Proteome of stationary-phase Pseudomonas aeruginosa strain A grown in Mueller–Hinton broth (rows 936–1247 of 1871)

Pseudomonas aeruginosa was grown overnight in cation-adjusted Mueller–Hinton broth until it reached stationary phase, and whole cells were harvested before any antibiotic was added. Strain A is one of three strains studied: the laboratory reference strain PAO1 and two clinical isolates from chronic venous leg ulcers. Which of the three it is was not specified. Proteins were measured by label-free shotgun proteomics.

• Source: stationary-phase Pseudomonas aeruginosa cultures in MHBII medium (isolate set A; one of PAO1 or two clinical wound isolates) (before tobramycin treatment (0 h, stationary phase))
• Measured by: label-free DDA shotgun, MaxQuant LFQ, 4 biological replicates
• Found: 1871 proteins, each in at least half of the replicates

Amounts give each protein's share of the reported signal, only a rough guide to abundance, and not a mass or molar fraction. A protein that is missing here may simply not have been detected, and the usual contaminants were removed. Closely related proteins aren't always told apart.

| symbol | name | amount (ppm) | seen in |
| --- | --- | --- | --- |
| alkT | Rubredoxin-NAD(+) reductase | 73 | 4/4 |
| ddlB | D-alanine--D-alanine ligase B | 72 | 4/4 |
| parE | DNA topoisomerase 4 subunit B | 72 | 4/4 |
| hutG | N-formylglutamate deformylase | 72 | 4/4 |
| mpl | UDP-N-acetylmuramate--L-alanyl-gamma-D-glutamyl-meso-2,6-diaminoheptandioate ligase | 71 | 4/4 |
| PA4369 | LemA family protein | 71 | 4/4 |
| motB | Chemotaxis protein MotB | 71 | 4/4 |
| PA2329 | Probable ATP-binding component of ABC transporter | 70 | 4/4 |
| aotP | Arginine/ornithine transport ATP-binding protein AotP | 70 | 4/4 |
| PA2983 | Probable tolQ-type transport protein | 70 | 4/4 |
| PA3567 | Zinc-type alcohol dehydrogenase-like protein | 70 | 4/4 |
| pilB | Type IV pilus assembly ATPase PilB | 70 | 4/4 |
| PA4163 | Amidase domain-containing protein | 69 | 4/4 |
| PA3539 | UPF0246 protein PA3539 | 69 | 4/4 |
| PA3042 | Uncharacterized protein | 69 | 4/4 |
| PA2805 | Chromosome partitioning protein ParA | 69 | 4/4 |
| PA3920 | Probable metal transporting P-type ATPase | 69 | 4/4 |
| PA0487 | Probable molybdenum transport regulator | 68 | 4/4 |
| trpA | Tryptophan synthase alpha chain | 68 | 4/4 |
| PA3234 | Probable sodium:solute symporter | 68 | 4/4 |
| dnaX | DNA polymerase III subunit gamma/tau | 67 | 4/4 |
| ndh | NADH dehydrogenase | 67 | 4/4 |
| lnt | Apolipoprotein N-acyltransferase | 67 | 4/4 |
| ispH | 4-hydroxy-3-methylbut-2-enyl diphosphate reductase | 67 | 3/4 |
| pssA | Phosphatidylserine synthase | 67 | 4/4 |
| murD | UDP-N-acetylmuramoylalanine--D-glutamate ligase | 67 | 4/4 |
| PA0935 | Nucleoside triphosphate pyrophosphohydrolase | 67 | 4/4 |
| PA1752 | 2-dehydropantoate 2-reductase | 66 | 4/4 |
| PA3110 | SPOR domain-containing protein | 66 | 4/4 |
| PA4960 | Probable phosphoserine phosphatase | 66 | 4/4 |
| dsdA | Probable D-serine dehydratase | 66 | 4/4 |
| PA2582 | RNA chaperone ProQ | 66 | 4/4 |
| PA0102 | Carbonic anhydrase | 66 | 4/4 |
| aroQ1 | 3-dehydroquinate dehydratase 1 | 66 | 4/4 |
| pcm | Protein-L-isoaspartate O-methyltransferase | 66 | 4/4 |
| ppk2 | GDP-polyphosphate phosphotransferase | 66 | 4/4 |
| dxs | 1-deoxy-D-xylulose-5-phosphate synthase | 65 | 4/4 |
| mrcA | Penicillin-binding protein 1A | 65 | 4/4 |
| PA5094 | Probable ATP-binding component of ABC transporter | 65 | 4/4 |
| PA5208 | TIGR00153 family protein | 65 | 4/4 |
| PA2530 | Metalloprotease TldD/E C-terminal domain-containing protein | 65 | 4/4 |
| imm2 | Pyocin-S2 immunity protein | 65 | 4/4 |
| PA1753 | UspA domain-containing protein | 65 | 4/4 |
| PA4642 | Aminopeptidase | 65 | 4/4 |
| motA | Chemotaxis protein MotA | 65 | 4/4 |
| PA1494 | Mucoidy inhibitor MuiA | 64 | 4/4 |
| pmpR | Transcriptional regulatory protein PmpR | 64 | 4/4 |
| PA3664 | ArsC family reductase | 64 | 4/4 |
| lasI | Acyl-homoserine-lactone synthase | 64 | 4/4 |
| mcpK | Methyl-accepting chemotaxis protein McpK | 63 | 4/4 |
| ubiD | 3-octaprenyl-4-hydroxybenzoate carboxy-lyase | 63 | 4/4 |
| algW | AlgW protein | 63 | 4/4 |
| PA1204 | NAD(P)H-dependent FMN reductase PA1204 | 63 | 4/4 |
| PA4162 | Probable short-chain dehydrogenase | 63 | 4/4 |
| rpe | Ribulose-phosphate 3-epimerase | 63 | 4/4 |
| htpX | Protease HtpX | 63 | 4/4 |
| aprD | Alkaline protease secretion ATP-binding protein AprD | 62 | 4/4 |
| PA0387 | dITP/XTP pyrophosphatase | 62 | 4/4 |
| uvrD | DNA helicase | 62 | 4/4 |
| PA3768 | Probable metallo-oxidoreductase | 62 | 4/4 |
| rsmI | Ribosomal RNA small subunit methyltransferase I | 62 | 4/4 |
| glnE | Bifunctional glutamine synthetase adenylyltransferase/adenylyl-removing enzyme | 62 | 4/4 |
| dauB | NAD(P)H-dependent anabolic L-arginine dehydrogenase DauB | 62 | 4/4 |
| PA4394 | Small-conductance mechanosensitive channel | 62 | 4/4 |
| PA4961 | Histidine kinase | 61 | 4/4 |
| PA0793 | 2-methylaconitate cis-trans isomerase PrpF | 61 | 4/4 |
| pirA | Ferric enterobactin receptor PirA | 61 | 4/4 |
| PA1969 | Peptidase inhibitor I78 family protein | 61 | 4/4 |
| PA3859 | Carboxylesterase | 61 | 4/4 |
| PA4843 | Probable two-component response regulator | 61 | 4/4 |
| lrp | Leucine-responsive regulatory protein | 61 | 4/4 |
| PA2797 | STAS domain-containing protein | 61 | 4/4 |
| gacA | Response regulator GacA | 61 | 4/4 |
| piuC | PKHD-type hydroxylase PiuC | 60 | 4/4 |
| PA2529 | TldD/PmbA family protein | 60 | 4/4 |
| nusB | Transcription antitermination protein NusB | 60 | 4/4 |
| PA2448 | Amidohydrolase 3 domain-containing protein | 60 | 4/4 |
| PA4636 | Phospholipid/glycerol acyltransferase domain-containing protein | 59 | 4/4 |
| fliN | Flagellar motor switch protein FliN | 59 | 4/4 |
| PA5229 | EVE domain-containing protein | 59 | 4/4 |
| PA1027 | Probable aldehyde dehydrogenase | 59 | 4/4 |
| PA2857 | Probable ATP-binding component of ABC transporter | 59 | 4/4 |
| astE | Succinylglutamate desuccinylase | 59 | 4/4 |
| mutL | DNA mismatch repair protein MutL | 59 | 4/4 |
| zapA | Cell division protein ZapA | 59 | 4/4 |
| rlmB | 23S rRNA (guanosine-2'-O-)-methyltransferase RlmB | 59 | 4/4 |
| darP | Dual-action ribosomal maturation protein DarP | 58 | 4/4 |
| opgH | Glucans biosynthesis glucosyltransferase H | 58 | 4/4 |
| PA5414 | Uncharacterized protein | 58 | 4/4 |
| PA0371 | Insulinase family protein | 58 | 4/4 |
| PA3466 | Probable ATP-dependent RNA helicase | 58 | 4/4 |
| PA2798 | Probable two-component response regulator | 57 | 4/4 |
| aspP | Adenosine diphosphate sugar pyrophosphatase | 57 | 4/4 |
| fliA | RNA polymerase sigma factor FliA | 57 | 4/4 |
| codA | Cytosine deaminase | 57 | 4/4 |
| PA0421 | Tryptophan 2-monooxygenase | 57 | 4/4 |
| fimW | Cyclic-di-GMP receptor FimW | 57 | 4/4 |
| PA0856 | DUF2059 domain-containing protein | 57 | 4/4 |
| PA1641 | Lipoprotein | 57 | 4/4 |
| rhdA | Thiosulfate sulfurtransferase | 56 | 4/4 |
| PA4400 | Probable pyrophosphohydrolase | 56 | 4/4 |
| msbA | ATP-dependent lipid A-core flippase | 56 | 4/4 |
| PA1576 | Probable 3-hydroxyisobutyrate dehydrogenase | 56 | 4/4 |
| PA0473 | Probable glutathione S-transferase | 56 | 4/4 |
| PA1301 | Probable transmembrane sensor | 56 | 4/4 |
| PA0156 | Probable Resistance-Nodulation-Cell Division (RND) efflux membrane fusion protein | 56 | 4/4 |
| PA4915 | Probable chemotaxis transducer | 56 | 4/4 |
| PA1533 | Nucleoid-associated protein PA1533 | 56 | 4/4 |
| PA1860 | Class I SAM-dependent methyltransferase | 56 | 4/4 |
| PA0565 | Alkyl hydroperoxide reductase AhpD | 55 | 4/4 |
| selA | L-seryl-tRNA(Sec) selenium transferase | 55 | 4/4 |
| PA3228 | Probable ATP-binding/permease fusion ABC transporter | 55 | 4/4 |
| hisA | 1-(5-phosphoribosyl)-5-[(5-phosphoribosylamino)methylideneamino] imidazole-4-carboxamide isomerase | 55 | 4/4 |
| PA0743 | NAD-dependent L-serine dehydrogenase | 55 | 4/4 |
| PA1033 | Probable glutathione S-transferase | 55 | 4/4 |
| metN2 | Methionine import ATP-binding protein MetN 2 | 54 | 4/4 |
| thiO | Glycine oxidase | 54 | 4/4 |
| PA1689 | Sulfatase N-terminal domain-containing protein | 54 | 4/4 |
| PA3998 | UPF0250 protein PA3998 | 53 | 4/4 |
| PA5428 | Probable transcriptional regulator | 53 | 4/4 |
| suhB | Nus factor SuhB | 53 | 4/4 |
| PA5285 | Transcriptional regulator SutA RNAP-binding domain-containing protein | 53 | 4/4 |
| metH | Methionine synthase | 53 | 4/4 |
| PA1737 | Probable 3-hydroxyacyl-CoA dehydrogenase | 53 | 4/4 |
| pdxH | Pyridoxine/pyridoxamine 5'-phosphate oxidase | 53 | 4/4 |
| zapE | Cell division protein ZapE | 53 | 4/4 |
| aceK | Isocitrate dehydrogenase kinase/phosphatase | 52 | 4/4 |
| PA3838 | Probable ATP-binding component of ABC transporter | 52 | 4/4 |
| PA0179 | Probable two-component response regulator | 52 | 4/4 |
| mutS | DNA mismatch repair protein MutS | 52 | 4/4 |
| PA1526 | Probable transcriptional regulator | 52 | 4/4 |
| trkA | Potassium uptake protein TrkA | 51 | 4/4 |
| fabI | Enoyl-[acyl-carrier-protein] reductase [NADH] FabI | 51 | 4/4 |
| ddlA | D-alanine--D-alanine ligase A | 51 | 4/4 |
| hscA | Chaperone protein HscA homolog | 51 | 4/4 |
| PA2010 | Probable transcriptional regulator | 51 | 4/4 |
| era | GTPase Era | 51 | 4/4 |
| phaC2 | Poly(3-hydroxyalkanoic acid) synthase 2 | 50 | 4/4 |
| speE1 | Polyamine aminopropyltransferase 1 | 50 | 4/4 |
| ubiH | UbiH protein | 50 | 4/4 |
| ppiC2 | Peptidylprolyl isomerase | 50 | 4/4 |
| rnt | Ribonuclease T | 50 | 4/4 |
| PA4361 | Probable oxidoreductase | 50 | 4/4 |
| PA0236 | Probable transcriptional regulator | 50 | 4/4 |
| fmt | Methionyl-tRNA formyltransferase | 50 | 4/4 |
| PA5364 | Probable two-component response regulator | 50 | 4/4 |
| PA2412 | MbtH-like domain-containing protein | 50 | 4/4 |
| wbpM | Nucleotide sugar epimerase/dehydratase WbpM | 49 | 4/4 |
| PA3079 | SSD domain-containing protein | 49 | 4/4 |
| braG | High-affinity branched-chain amino acid transport ATP-binding protein BraG | 49 | 4/4 |
| rlmL | Ribosomal RNA large subunit methyltransferase K/L | 49 | 4/4 |
| PA0318 | Fumarylacetoacetase-like C-terminal domain-containing protein | 49 | 4/4 |
| PA5546 | Polyketide synthase-like methyltransferase domain-containing protein | 49 | 4/4 |
| PA3255 | Phosphoserine phosphatase | 48 | 4/4 |
| fruR | Fructose transport system repressor FruR | 48 | 4/4 |
| PA2817 | Dehydrogenase | 48 | 4/4 |
| PA3699 | Probable transcriptional regulator | 48 | 4/4 |
| amiC | Aliphatic amidase expression-regulating protein | 48 | 4/4 |
| PA0659 | DUF805 domain-containing protein | 48 | 4/4 |
| gcvP2 | Glycine dehydrogenase (decarboxylating) 2 | 47 | 4/4 |
| PA3270 | N-acetyltransferase domain-containing protein | 47 | 4/4 |
| PA1837 | DUF934 domain-containing protein | 47 | 4/4 |
| PA3641 | Probable amino acid permease | 47 | 4/4 |
| pchB | Isochorismate pyruvate lyase | 47 | 4/4 |
| PA1825 | Transmembrane protein | 46 | 4/4 |
| PA1440 | YecA family protein | 46 | 4/4 |
| PA5001 | Spore protein YkvP/CgeB glycosyl transferase-like domain-containing protein | 46 | 4/4 |
| PA5234 | Probable oxidoreductase | 46 | 4/4 |
| PA3458 | Probable transcriptional regulator | 46 | 4/4 |
| PA2540 | Bifunctional alpha/beta hydrolase/class I SAM-dependent methyltransferase | 46 | 4/4 |
| PA4079 | Probable dehydrogenase | 46 | 4/4 |
| PA3852 | GST N-terminal domain-containing protein | 46 | 4/4 |
| rph | Ribonuclease PH | 46 | 4/4 |
| PA5209 | CYTH domain-containing protein | 46 | 4/4 |
| xpt | Xanthine phosphoribosyltransferase | 46 | 4/4 |
| liuR | Regulator of liu genes | 45 | 4/4 |
| gdhA | Glutamate dehydrogenase | 45 | 4/4 |
| PA1069 | Tetratricopeptide repeat protein | 45 | 4/4 |
| PA1766 | ATP-grasp domain-containing protein | 45 | 4/4 |
| astD | N-succinylglutamate 5-semialdehyde dehydrogenase | 45 | 4/4 |
| nadK | NAD kinase | 45 | 4/4 |
| lptC | Lipopolysaccharide export system protein LptC | 45 | 4/4 |
| cspA | Major cold shock protein CspA | 45 | 4/4 |
| PA3796 | DUF937 domain-containing protein | 45 | 4/4 |
| ppnP | Pyrimidine/purine nucleoside phosphorylase | 45 | 4/4 |
| PA2537 | Probable acyltransferase | 45 | 4/4 |
| pilR | Response regulator protein PilR | 44 | 4/4 |
| PA0127 | Water stress and hypersensitive response domain-containing protein | 44 | 4/4 |
| cioA | Cyanide insensitive terminal oxidase | 44 | 4/4 |
| tssB1 | Type VI secretion system sheath protein TssB1 | 44 | 4/4 |
| PA0715 | RNA-directed DNA polymerase | 44 | 4/4 |
| PA3728 | AAA family ATPase | 43 | 4/4 |
| PA2559 | DUF4946 domain-containing protein | 43 | 4/4 |
| lpxA | Acyl-[acyl-carrier-protein]--UDP-N-acetylglucosamine O-acyltransferase | 43 | 4/4 |
| PA0471 | Probable transmembrane sensor | 43 | 4/4 |
| murE | UDP-N-acetylmuramoyl-L-alanyl-D-glutamate--2,6-diaminopimelate ligase | 43 | 4/4 |
| slyD | Peptidyl-prolyl cis-trans isomerase | 43 | 2/4 |
| PA0937 | DUF2058 domain-containing protein | 43 | 4/4 |
| PA4387 | Membrane protein FxsA | 43 | 4/4 |
| rocA1 | Two-component response regulator RocA1 | 42 | 4/4 |
| PA4445 | GTP cyclohydrolase 1 type 2 homolog | 42 | 4/4 |
| PA1733 | Peptidase | 42 | 4/4 |
| nqrF | Na(+)-translocating NADH-quinone reductase subunit F | 42 | 4/4 |
| PA0011 | Probable 2-OH-lauroyltransferase | 42 | 4/4 |
| PA1340 | Amino acid ABC transporter membrane protein | 41 | 4/4 |
| pncB1 | Nicotinate phosphoribosyltransferase 1 | 41 | 4/4 |
| wbpD | UDP-2-acetamido-3-amino-2,3-dideoxy-D-glucuronate N-acetyltransferase | 41 | 4/4 |
| PA2927 | Alpha/beta hydrolase | 41 | 4/4 |
| PA3697 | Flavohemoglobin expression-modulating QEGLA motif protein | 41 | 4/4 |
| PA1327 | Serine protease | 41 | 4/4 |
| PA5279 | DUF484 family protein | 41 | 4/4 |
| mgtE | Magnesium transporter MgtE | 41 | 4/4 |
| lpxD | UDP-3-O-acylglucosamine N-acyltransferase | 41 | 4/4 |
| PA2199 | Probable dehydrogenase | 41 | 4/4 |
| rlmE | Ribosomal RNA large subunit methyltransferase E | 41 | 4/4 |
| PA3827 | LPS export ABC transporter permease LptG | 40 | 4/4 |
| rhlA | 3-(3-hydroxydecanoyloxy)decanoate synthase | 40 | 4/4 |
| PA3925 | Probable acyl-CoA thiolase | 40 | 4/4 |
| PA2821 | Probable glutathione S-transferase | 40 | 4/4 |
| PA2384 | Transcriptional repressor | 40 | 4/4 |
| trpC | Indole-3-glycerol phosphate synthase | 40 | 4/4 |
| PA1618 | Putative esterase PA1618 | 40 | 4/4 |
| srkA | Stress response kinase A | 40 | 4/4 |
| metXS | Homoserine O-succinyltransferase | 40 | 4/4 |
| PA5343 | NAD-dependent epimerase/dehydratase domain-containing protein | 40 | 4/4 |
| liuE | 3-hydroxy-3-isohexenylglutaryl-CoA/hydroxy-methylglutaryl-CoA lyase | 39 | 4/4 |
| iscU | Iron-sulfur cluster assembly scaffold protein IscU | 39 | 4/4 |
| def | Peptide deformylase | 39 | 4/4 |
| hutI | Imidazolonepropionase | 39 | 4/4 |
| lepB | Signal peptidase I | 39 | 4/4 |
| PA5188 | Probable 3-hydroxyacyl-CoA dehydrogenase | 39 | 4/4 |
| PA2301 | YbaK/aminoacyl-tRNA synthetase-associated domain-containing protein | 39 | 4/4 |
| PA2679 | Methyltransferase type 11 domain-containing protein | 39 | 4/4 |
| PA1736 | Probable acyl-CoA thiolase | 39 | 4/4 |
| quiP | Acyl-homoserine lactone acylase QuiP | 39 | 4/4 |
| PA1122 | Peptide deformylase | 38 | 4/4 |
| PA5225 | UPF0149 protein PA5225 | 38 | 4/4 |
| PA5522 | Probable glutamine synthetase | 38 | 4/4 |
| ambC | AmbC | 38 | 4/4 |
| PA5148 | Probable Fe(2+)-trafficking protein | 38 | 4/4 |
| PA1608 | Probable chemotaxis transducer | 38 | 4/4 |
| pmrA | Response regulator protein PmrA | 38 | 3/4 |
| spuD | Putrescine-binding periplasmic protein SpuD | 37 | 4/4 |
| PA0741 | NAD(P)-binding domain-containing protein | 37 | 4/4 |
| cobO | Corrinoid adenosyltransferase | 37 | 4/4 |
| phoU | Phosphate-specific transport system accessory protein PhoU homolog | 37 | 4/4 |
| PA3798 | Probable aminotransferase | 37 | 4/4 |
| thiD | Phosphomethylpyrimidine kinase | 37 | 4/4 |
| PA1009 | Glycine cleavage system transcriptional repressor | 37 | 4/4 |
| bifA | cyclic-guanylate-specific phosphodiesterase | 37 | 4/4 |
| PA0853 | Probable oxidoreductase | 37 | 4/4 |
| PA0656 | Probable HIT family protein | 37 | 4/4 |
| PA2864 | DoxX family protein | 37 | 3/4 |
| PA2812 | Probable ATP-binding component of ABC transporter | 36 | 4/4 |
| algQ | Transcriptional regulatory protein AlgQ | 36 | 4/4 |
| PA5176 | Nudix hydrolase domain-containing protein | 36 | 4/4 |
| gloA | Lactoylglutathione lyase | 36 | 4/4 |
| PA2734 | Restriction endonuclease subunit S | 36 | 4/4 |
| PA0461 | Phospholipid/glycerol acyltransferase domain-containing protein | 36 | 4/4 |
| mraZ | Transcriptional regulator MraZ | 36 | 4/4 |
| PA5494 | DUF2782 domain-containing protein | 36 | 4/4 |
| thiE | Thiamine-phosphate synthase | 36 | 4/4 |
| PA2826 | Glutathione peroxidase | 36 | 4/4 |
| wspR | Probable two-component response regulator | 36 | 4/4 |
| PA3465 | Major facilitator superfamily (MFS) profile domain-containing protein | 36 | 4/4 |
| dadX | Alanine racemase, catabolic | 35 | 4/4 |
| PA4317 | Transmembrane protein | 35 | 4/4 |
| cycH | Cytochrome c-type biogenesis protein CycH | 35 | 4/4 |
| PA2988 | Lipoprotein-releasing ABC transporter permease subunit | 35 | 4/4 |
| PA1615 | Probable lipase | 35 | 4/4 |
| nnrD | Multifunctional fusion protein | 35 | 4/4 |
| ohrR | OhrR | 35 | 4/4 |
| pntAA | Putative NAD(P) transhydrogenase, subunit alpha part 1 | 35 | 4/4 |
| PA4135 | Probable transcriptional regulator | 35 | 4/4 |
| fliS | Flagellar secretion chaperone FliSB | 35 | 4/4 |
| PA0508 | Probable acyl-CoA dehydrogenase | 35 | 4/4 |
| braF | High-affinity branched-chain amino acid transport ATP-binding protein BraF | 35 | 4/4 |
| PA4144 | Protein CyaE | 35 | 4/4 |
| lldD | L-lactate dehydrogenase | 34 | 4/4 |
| mtnA | Methylthioribose-1-phosphate isomerase | 34 | 4/4 |
| ntrC | DNA-binding transcriptional regulator NtrC | 34 | 4/4 |
| ssuD | Alkanesulfonate monooxygenase | 34 | 4/4 |
| amgK | N-acetylmuramate/N-acetylglucosamine kinase | 34 | 4/4 |
| PA0902 | Low specificity L-threonine aldolase | 34 | 4/4 |
| PA3896 | Probable 2-hydroxyacid dehydrogenase | 34 | 4/4 |
| PA1516 | 2-oxo-4-hydroxy-4-carboxy-5-ureidoimidazoline decarboxylase | 34 | 4/4 |
| PA2403 | PepSY domain-containing protein | 34 | 4/4 |
| PA2453 | Lipoprotein YgdI/YgdR-like SH3-like domain-containing protein | 33 | 4/4 |
| bfmS | histidine kinase | 33 | 3/4 |
| dnaE | DNA polymerase III subunit alpha | 33 | 4/4 |
| PA0891 | Succinylglutamate desuccinylase/Aspartoacylase catalytic domain-containing protein | 33 | 4/4 |
| engB | Probable GTP-binding protein EngB | 33 | 4/4 |
| iscA | Iron-binding protein IscA | 33 | 4/4 |
| ccoN1 | Cytochrome c oxidase, cbb3-type, CcoN subunit | 33 | 4/4 |
| rluE | Ribosomal large subunit pseudouridine synthase E | 33 | 4/4 |
| PA0359 | Multidrug transporter | 33 | 4/4 |
| rsfS | Ribosomal silencing factor RsfS | 33 | 4/4 |
| PA2110 | Carboxyltransferase domain-containing protein | 33 | 4/4 |
| radA | DNA repair protein RadA | 33 | 4/4 |
| PA1597 | Dienelactone hydrolase domain-containing protein | 32 | 4/4 |
| PA3093 | CN hydrolase domain-containing protein | 32 | 4/4 |
| PA0947 | Uncharacterized protein | 32 | 4/4 |
| PA3020 | Probable soluble lytic transglycosylase | 32 | 4/4 |
| PA3435 | Uncharacterized protein PA3435 | 32 | 4/4 |
| potA | Spermidine/putrescine import ATP-binding protein PotA | 32 | 4/4 |
| PA4475 | CN hydrolase domain-containing protein | 32 | 4/4 |
| trpG | Anthranilate synthase component 2 | 32 | 4/4 |
| mltF | Membrane-bound lytic murein transglycosylase F | 32 | 4/4 |
| PA2419 | Probable hydrolase | 32 | 3/4 |
| PA4753 | Probable RNA-binding protein PA4753 | 32 | 4/4 |
| bioA | Adenosylmethionine-8-amino-7-oxononanoate aminotransferase | 32 | 4/4 |
| PA4972 | DUF3298 domain-containing protein | 32 | 4/4 |